## Sus scrofa XP_003359596.1 – kelch-like protein 41

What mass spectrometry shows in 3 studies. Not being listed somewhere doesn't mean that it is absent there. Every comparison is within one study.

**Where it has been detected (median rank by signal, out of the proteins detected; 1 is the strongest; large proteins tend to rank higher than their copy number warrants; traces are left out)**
• skeletal muscle (upper arm) | no. 94 of 1600 (1 study)
• skeletal muscle (thigh) | no. 100 of 1700 (1 study)
• skeletal muscle | no. 110 of 1800 (2 studies, 100 to 110)
• triceps brachii muscle | no. 92 of 950 (1 study)
• biceps femoris muscle | no. 93 of 910 (1 study)
• heart | no. 780 of 1700 (1 study)

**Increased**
• differentiated vs proliferating, DMD — satellite cells isolated from skeletal muscle of 3-day-old pigs and expanded in culture — 3-fold (n=4)